ftsH (ATP-dependent zinc metalloprotease FtsH), Streptococcus pyogenes [SPy_0015]

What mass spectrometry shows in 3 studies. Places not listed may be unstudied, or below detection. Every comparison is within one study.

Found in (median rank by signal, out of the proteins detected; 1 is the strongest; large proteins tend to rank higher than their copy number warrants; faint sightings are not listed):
- cultured cells; rank 150 of 1200 (2 studies, 100 to 200)

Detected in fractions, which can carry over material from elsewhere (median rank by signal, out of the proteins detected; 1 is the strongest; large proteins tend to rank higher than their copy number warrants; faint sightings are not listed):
- cultured cells, extracellular vesicles; rank 100 of 650 (1 study)

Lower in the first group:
- Streptococcus pyogenes SF370 (M1 GAS) cells grown in THY medium; yebC deletion vs wild type, mid-logarithmic phase: 1.7× (n=3)
- Streptococcus pyogenes SF370 (M1 GAS) cells grown in THY medium; yebC deletion vs yebC-complemented deletion strain, mid-logarithmic phase: 1.5× (n=3)
- Streptococcus pyogenes MGAS10870 (emm3) cultures grown in THY broth to exponential phase; clpX deletion vs wild type: 1.9× (n=3)